Title: PE 20:1_22:6

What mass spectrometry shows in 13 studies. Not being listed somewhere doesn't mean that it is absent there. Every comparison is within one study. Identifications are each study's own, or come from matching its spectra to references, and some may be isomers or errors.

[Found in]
liver (Mus musculus) [4 studies]
Hep3B cells (Homo sapiens) [2 studies]
heart (Mus musculus) [2 studies]
skeletal muscle (Danio rerio) [1 study]
MIA PaCa-2 cells (Homo sapiens) [1 study]
dorsolateral prefrontal cortex (Homo sapiens) [1 study]
adrenal gland (Mus musculus) [1 study]
brown adipose tissue (Mus musculus) [1 study]
eye (Mus musculus) [1 study]
skeletal muscle (Mus musculus) [1 study]
small intestine (Mus musculus) [1 study]
testis (Mus musculus) [1 study]
liver tumor (Mus musculus) [1 study]
brain (Mus musculus) [1 study]
optic tectum (Xenopus laevis) [1 study]

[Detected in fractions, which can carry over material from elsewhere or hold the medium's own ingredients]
heart, mitochondria (Mus musculus) [1 study]
skeletal muscle, mitochondria (Mus musculus) [1 study]

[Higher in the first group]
oleic acid (24 h) vs basal medium, in wild-type PNPLA3 cells — human Hep3B cells expressing wild-type PNPLA3 — 2.2-fold (n=12)
oleic acid (24 h) vs basal medium, in PNPLA3(I148M) cells — human Hep3B cells expressing PNPLA3(I148M) — 2.2-fold (n=12)